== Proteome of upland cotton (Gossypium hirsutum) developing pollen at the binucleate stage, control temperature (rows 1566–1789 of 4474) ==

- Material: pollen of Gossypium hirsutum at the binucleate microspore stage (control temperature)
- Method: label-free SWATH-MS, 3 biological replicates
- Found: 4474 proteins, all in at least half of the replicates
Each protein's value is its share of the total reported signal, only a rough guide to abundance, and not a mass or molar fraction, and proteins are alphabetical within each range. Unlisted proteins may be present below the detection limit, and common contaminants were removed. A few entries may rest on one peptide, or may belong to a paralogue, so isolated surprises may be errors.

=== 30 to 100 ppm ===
gene_or_accession,accession,name
A0A1U8HPR0,A0A1U8HPR0,
A0A1U8I5R1,A0A1U8I5R1,
A0A1U8J9T6,A0A1U8J9T6,
A0A1U8JET2,A0A1U8JET2,
A0A1U8JFD4,A0A1U8JFD4,
A0A1U8JHB6,A0A1U8JHB6,
A0A1U8JMT8,A0A1U8JMT8,
A0A1U8JR31,A0A1U8JR31,
A0A1U8JUA1,A0A1U8JUA1,
A0A1U8K204,A0A1U8K204,
A0A1U8KIE1,A0A1U8KIE1,
A0A1U8KL46,A0A1U8KL46,
A0A1U8KLB2,A0A1U8KLB2,
A0A1U8KRE8,A0A1U8KRE8,
A0A1U8L3R1,A0A1U8L3R1,
A0A1U8L7J3,A0A1U8L7J3,
A0A1U8L9J4,A0A1U8L9J4,
A0A1U8LGK2,A0A1U8LGK2,
A0A1U8LJH0,A0A1U8LJH0,
A0A1U8LLF0,A0A1U8LLF0,
A0A1U8N168,A0A1U8N168,
A0A1U8PSY3,A0A1U8PSY3,
AOC3,A0A0U2KVS8,allene-oxide cyclase
atp8,S4SKS7,H(+)-transporting two-sector ATPase
B5LXY0,B5LXY0,Trans-cinnamate 4-monooxygenase
C4PBL7,C4PBL7,beta-fructofuranosidase
EPSPS,B2C1I9,3-phosphoshikimate 1-carboxyvinyltransferase
FLA2,A9XTK7,Fasciclin-like arabinogalactan protein 2
LOC107885929,A0A1U8HMH0,THO complex subunit 4A
LOC107886127,A0A1U8HQ92,"Delta-1-pyrroline-5-carboxylate dehydrogenase 12A1, mitochondrial"
LOC107886579,A0A1U8HRW4,Polygalacturonase 1 beta-like protein 3
LOC107886828,A0A1U8HK17,Alanine--tRNA ligase
LOC107887632,A0A1U8HVL3,Acyl-CoA-binding domain-containing protein 4
LOC107888950,A0A1U8HXP6,dihydrolipoyl dehydrogenase
LOC107889230,A0A1U8HSS2,DnaJ protein homolog
LOC107889483,A0A1U8I174,Fatty acyl-CoA reductase
LOC107889725,A0A1U8I0L9,Protein CANDIDATE G-PROTEIN COUPLED RECEPTOR 7
LOC107890500,A0A1U8HWR2,Serine hydroxymethyltransferase
LOC107891725,A0A1U8I794,RNA helicase
LOC107891918,A0A1U8I274,Universal stress protein PHOS34
LOC107891922,A0A1U8I7Z3,"Protein EARLY-RESPONSIVE TO DEHYDRATION 7, chloroplastic"
LOC107892188,A0A1U8I389,Glyceraldehyde-3-phosphate dehydrogenase
LOC107894009,A0A1U8I8U8,N-acyl-aliphatic-L-amino acid amidohydrolase
LOC107894720,A0A1U8IB80,Cysteine synthase
LOC107894762,A0A1U8IB79,ER membrane protein complex subunit 2
LOC107894847,A0A1U8IBF2,Translationally-controlled tumor protein homolog isoform X1
LOC107895083,A0A1U8ICG4,acetylglutamate kinase
LOC107895113,A0A1U8IIX9,FAM10 family protein At4g22670
LOC107895128,A0A1U8IIZ3,Sulfurtransferase
LOC107895267,A0A1U8IJI3,Probable bifunctional methylthioribulose-1-phosphate dehydratase/enolase-phosphatase E1 isoform X1
LOC107895284,A0A1U8II60,Uridine 5'-monophosphate synthase
LOC107895982,A0A1U8IEP1,Proteasome subunit alpha type
LOC107898351,A0A1U8ITV9,CBM20 domain-containing protein
LOC107898817,A0A1U8IVD5,60S ribosomal protein L4
LOC107898901,A0A1U8IPB6,N-acyl-aliphatic-L-amino acid amidohydrolase
LOC107899512,A0A1U8IRN2,Threonine dehydratase
LOC107899534,A0A1U8IRP3,pyridoxal 5'-phosphate synthase (glutamine hydrolyzing)
LOC107899636,A0A1U8IS19,"29 kDa ribonucleoprotein A, chloroplastic-like"
LOC107900759,A0A1U8IV37,DUF642 domain-containing protein
LOC107901251,A0A1U8IX49,ToMV susceptible protein tm-1(GCR26)
LOC107901644,A0A1U8IYJ6,protein-serine/threonine phosphatase
LOC107901760,A0A1U8IZ84,Hypoxanthine phosphoribosyltransferase
LOC107904681,A0A1U8J8F1,"Outer envelope protein 64, chloroplastic"
LOC107904952,A0A1U8J9I2,7-methyl-GTP pyrophosphatase isoform X1
LOC107905065,A0A1U8J9W3,GEM-like protein 1
LOC107905244,A0A1U8JGC5,Peptidyl-prolyl cis-trans isomerase
LOC107906763,A0A1U8JKZ6,Uncharacterized protein
LOC107907130,A0A1U8JMD6,Glycylpeptide N-tetradecanoyltransferase
LOC107907461,A0A1U8JJ79,GDP-L-fucose synthase
LOC107909288,A0A1U8JPS6,"mannan endo-1,4-beta-mannosidase"
LOC107909294,A0A1U8JVG8,DUF1421 domain-containing protein
LOC107909466,A0A1U8JQD5,Proteasome subunit alpha type
LOC107910085,A0A1U8JSS5,Cysteine proteinase inhibitor 1
LOC107910208,A0A1U8JYV3,Cysteine proteinase 15A
LOC107910224,A0A1U8JXK0,non-specific serine/threonine protein kinase
LOC107910246,A0A1U8JYZ9,14-3-3-like protein B
LOC107910342,A0A1U8JY21,Serine hydroxymethyltransferase
LOC107910534,A0A1U8JUC1,Methyltransferase-like protein 13
LOC107911653,A0A1U8K358,LOW QUALITY PROTEIN: developmentally-regulated G-protein 3
LOC107911742,A0A1U8JY09,V-type proton ATPase subunit C
LOC107911831,D2D2Z2,UDP-glucose 6-dehydrogenase
LOC107912360,A0A1U8K4T7,Pectinesterase
LOC107912538,A0A1U8K6I5,peptidylprolyl isomerase
LOC107912667,A0A1U8K651,"Gamma aminobutyrate transaminase 3, chloroplastic"
LOC107912958,A0A1U8K797,"Protein LUTEIN DEFICIENT 5, chloroplastic"
LOC107913019,A0A1U8K391,Probable serine protease EDA2
LOC107913777,A0A1U8K5W6,Urease accessory protein G
LOC107913835,A0A1U8K672,alanine transaminase
LOC107914162,A0A1U8KBY7,Transducin/WD40 repeat-like superfamily protein
LOC107914190,A0A1U8K7L3,glutathione transferase
LOC107914526,A0A1U8KE68,Vacuolar-sorting receptor 1 isoform X2
LOC107914586,A0A1U8KDJ1,"Geranylgeranyl pyrophosphate synthase, chloroplastic isoform X1"
LOC107914639,A0A1U8K9D5,RAN GTPase-activating protein 1
LOC107915794,A0A1U8KDB5,Glycine-rich RNA-binding protein RZ1C
LOC107916081,A0A1U8KE18,"ATP synthase subunit delta', mitochondrial"
LOC107916256,A0A1U8KIY0,Protein transport protein SEC23
LOC107916399,A0A1U8KFG5,Mitochondrial import inner membrane translocase subunit TIM23-2
LOC107917830,A0A1U8KJN8,rRNA 2'-O-methyltransferase fibrillarin 1
LOC107917920,A0A1U8KK47,Polyadenylate-binding protein
LOC107918101,A0A1U8KQW1,alcohol dehydrogenase
LOC107920036,A0A1U8KRF7,Purple acid phosphatase
LOC107920237,A0A1U8KS80,Ubiquitin carboxyl-terminal hydrolase
LOC107920323,A0A1U8KSN4,COP9 signalosome complex subunit 6
LOC107920401,A0A1U8KT05,non-specific serine/threonine protein kinase
LOC107920570,A0A1U8KTP2,40S ribosomal protein S8
LOC107920787,A0A1U8KUJ0,ATP-dependent Clp protease proteolytic subunit
LOC107922043,A0A1U8KY89,Transmembrane emp24 domain-containing protein p24beta2
LOC107922467,A0A1U8KZZ3,L-ascorbate peroxidase
LOC107922523,A0A1U8L0F3,"Outer envelope pore protein 16-3, chloroplastic/mitochondrial"
LOC107922907,A0A1U8L642,Bet1-like SNARE 1-1 isoform X2
LOC107923128,A0A1U8L2C1,GDSL esterase/lipase At4g01130
LOC107923386,A0A1U8L7F6,Ras-related protein RABD2a
LOC107923683,A0A1U8L3Z3,Exopolygalacturonase
LOC107924208,A0A1U8L9I5,Glycosyltransferase
LOC107924276,A0A1U8L693,aminobutyraldehyde dehydrogenase
LOC107924282,A0A1U8L9S8,Probable ADP-ribosylation factor GTPase-activating protein AGD8
LOC107924386,A0A1U8L6R9,Target of Myb protein 1-like
LOC107924547,A0A1U8L7G4,DeSI-like protein At4g17486
LOC107924599,A0A1U8L7N3,Dolichyl-diphosphooligosaccharide--protein glycosyltransferase subunit 2
LOC107924667,A0A1U8LC25,TPR repeat-containing thioredoxin TDX
LOC107924924,A0A1U8L8Q8,GDSL esterase/lipase At5g45920
LOC107925690,A0A1U8LFF7,Secoisolariciresinol dehydrogenase isoform X1
LOC107926193,A0A1U8LCZ6,ABC transporter G family member 26 isoform X1
LOC107926270,A0A1U8LHB3,DUF7906 domain-containing protein
LOC107926275,A0A1U8LGQ5,26S proteasome regulatory subunit RPN13
LOC107926280,A0A1U8LHC8,RNA-binding KH domain-containing protein PEPPER isoform X1
LOC107926289,A0A1U8LDC9,Ubiquitin carboxyl-terminal hydrolase
LOC107928005,A0A1U8LMF2,26S proteasome regulatory subunit RPN10
LOC107928244,A0A1U8LK70,phosphoribosylamine--glycine ligase
LOC107928430,A0A1U8LNV9,Sm-like protein LSM36B
LOC107928600,A0A1U8LQ84,Proteasome subunit beta
LOC107928951,A0A1U8LMF7,Probable quinone oxidoreductase
LOC107929675,A0A1U8LPZ0,RGG repeats nuclear RNA binding protein A
LOC107930153,A0A1U8LVF8,"Probable envelope ADP,ATP carrier protein, chloroplastic"
LOC107930316,A0A1U8LW19,WEB family protein At1g12150
LOC107930430,A0A1U8LWG0,"3-isopropylmalate dehydratase large subunit, chloroplastic isoform X1"
LOC107930926,A0A1U8LUG7,Long-chain-fatty-acid--CoA ligase
LOC107930937,A0A1U8LY55,Acyl-CoA-binding domain-containing protein 4
LOC107932069,A0A1U8LY39,dolichyl-diphosphooligosaccharide--protein glycotransferase
LOC107932167,A0A1U8LYJ9,inorganic diphosphatase
LOC107933114,A0A1U8M5E2,Stem-specific protein TSJT1
LOC107933996,A0A1U8M4W0,Transmembrane 9 superfamily member
LOC107934305,A0A1U8M5Y7,LIM domain-containing protein PLIM2b
LOC107935883,A0A1U8MB49,Prefoldin subunit 6
LOC107935941,A0A1U8MBE3,"Alpha-1,4 glucan phosphorylase"
LOC107936067,A0A1U8MBI7,Ran-binding protein 1 homolog a
LOC107936148,A0A1U8MFH2,Prefoldin subunit 3
LOC107937826,A0A1U8MHM3,Phosphoinositide phosphatase SAC7
LOC107938130,A0A1U8MIQ7,Endoplasmin homolog
LOC107938720,A0A1U8MPA9,Glycoprotease 2
LOC107939646,A0A1U8MNV5,Histone H2A
LOC107939765,A0A1U8MSV0,Probable ADP-ribosylation factor GTPase-activating protein AGD8
LOC107940778,A0A1U8MS96,Calmodulin
LOC107941030,A0A1U8MT48,DUF7894 domain-containing protein
LOC107941169,A0A1U8MX74,Coatomer subunit epsilon
LOC107941247,A0A1U8MXN5,"Protein SLOW GREEN 1, chloroplastic"
LOC107941697,A0A1U8MYW6,CBM20 domain-containing protein
LOC107941899,A0A1U8MZL0,Casein kinase II subunit alpha
LOC107942500,A0A1U8N1J4,Ubiquitin-like protein 5
LOC107942918,A0A1U8MZA5,26S proteasome non-ATPase regulatory subunit 1 homolog
LOC107943053,A0A1U8N394,"ATP synthase subunit delta', mitochondrial"
LOC107943485,A0A1U8N4G2,Uncharacterized protein At5g39570
LOC107943561,A0A1U8N4P7,Ribosomal protein
LOC107943654,A0A1U8N518,Glycerol-3-phosphate dehydrogenase
LOC107944052,A0A1U8N2P1,"phosphoglucomutase (alpha-D-glucose-1,6-bisphosphate-dependent)"
LOC107945153,A0A1U8N5W3,Probable beta-D-xylosidase 5
LOC107945734,A0A1U8N892,Peroxisomal and mitochondrial division factor 2-like
LOC107946410,A0A1U8NE03,Cytochrome P450 704B1
LOC107946478,A0A1U8NBA8,2-alkenal reductase (NADP(+)-dependent) isoform X2
LOC107946918,A0A1U8ND18,"Calcium uniporter protein 6, mitochondrial"
LOC107947153,A0A1U8NDV7,MYG1 protein
LOC107947330,A0A1U8NHJ3,Pyruvate kinase
LOC107947482,A0A1U8NHZ1,Malate dehydrogenase
LOC107948536,A0A1U8NKR2,V-type proton ATPase subunit C
LOC107948609,A0A1U8NKZ3,ribose-phosphate diphosphokinase
LOC107949222,A0A1U8NKC4,Ankyrin repeat domain-containing protein 2A
LOC107950209,A0A1U8NRB7,Acyl-coenzyme A thioesterase 13
LOC107950320,A0A1U8NNQ3,Autophagy-related protein 23
LOC107950672,A0A1U8NSV2,"ATP synthase subunit g, mitochondrial-like"
LOC107950735,A0A1U8NSW0,Protein transport protein SEC31 homolog B
LOC107951042,A0A1U8NTM8,Conserved oligomeric Golgi complex subunit 4
LOC107951102,A0A1U8NRB0,"DNA repair RAD52-like protein 1, mitochondrial"
LOC107951474,A0A1U8NVC2,Thioredoxin H1
LOC107951699,A0A1U8NTY8,GLABRA2 expression modulator
LOC107951829,A0A1U8NU19,Protein SGT1 homolog
LOC107952591,A0A1U8NZ76,Transmembrane protein
LOC107952883,A0A1U8NX82,"Succinate--CoA ligase [ADP-forming] subunit beta, mitochondrial"
LOC107953339,A0A1U8P1M0,"Ketol-acid reductoisomerase, chloroplastic"
LOC107953542,A0A1U8NZH3,aminobutyraldehyde dehydrogenase
LOC107953641,A0A1U8P054,Rho GDP-dissociation inhibitor 1-like
LOC107953791,A0A1U8P0F4,Signal recognition particle receptor subunit alpha-like
LOC107954103,A0A1U8P1H1,"Protein TOC75-3, chloroplastic"
LOC107954763,A0A1U8P3X2,14-3-3-like protein GF14 psi
LOC107955282,A0A1U8P5L0,"Chloroplastic group IIB intron splicing facilitator CRS2-B, chloroplastic"
LOC107955635,A0A1U8P9J8,Glycosyltransferase
LOC107955827,A0A1U8P7A9,Exportin-2
LOC107956342,A0A1U8PB32,Auxin-induced in root cultures protein 12
LOC107957237,A0A1U8PD39,Selenoprotein F
LOC107957379,A0A1U8PB17,Probable acetyltransferase NATA1-like
LOC107958058,A0A1U8PDE0,DnaJ homolog subfamily B member 13
LOC107958148,A0A1U8PDQ3,Cysteine proteinase RD21A
LOC107958155,A0A1U8PGK0,Probable isoaspartyl peptidase/L-asparaginase 2
LOC107958171,A0A1U8PGE5,"3-oxo-Delta(4,5)-steroid 5-beta-reductase"
LOC107958226,B1PBW2,Tubulin beta chain
LOC107958585,A0A1U8PFA1,HMA domain-containing protein
LOC107958777,A0A1U8PFX7,40S ribosomal protein S3-2-like
LOC107959519,A0A1U8PIQ9,Uncharacterized protein
LOC107959636,A0A1U8PJ50,N-acetyl-D-glucosamine kinase
LOC107959892,A0A1U8PK48,Spliceosome-associated protein 130 A
LOC107960000,A0A1U8PN77,Clathrin light chain
LOC107960419,A0A1U8PM48,phosphopantothenoylcysteine decarboxylase
LOC107961761,A0A1U8PSW3,Fasciclin-like arabinogalactan protein 3
LOC107961795,A0A1U8PQJ4,"3-oxoacyl-[acyl-carrier-protein] synthase I, chloroplastic"
LOC107961812,A0A1U8PQJ6,SH3 domain-containing protein 3 isoform X2
LOC107961815,A0A1U8PT57,Ras-related protein RABF2b
LOC107961824,A0A1U8PT72,Ornithine aminotransferase
LOC107961951,A0A1U8PR55,Cullin-associated NEDD8-dissociated protein 1
LOC107962028,A0A1U8PRD2,peptidylprolyl isomerase
LOC107962106,A0A1U8PRT3,Very-long-chain aldehyde decarbonylase CER1
LOC107963679,A0A1U8PWT2,Hydroxymethylglutaryl-CoA synthase
LOC107963736,A0A1U8PX03,Phosphoglycolate phosphatase
LOC107963874,A0A1U8PXK5,60S ribosomal protein L12-3
LTP3L,A0A2H4C3Y8,Non-specific lipid-transfer protein
Q7XAS4,Q7XAS4,Transaldolase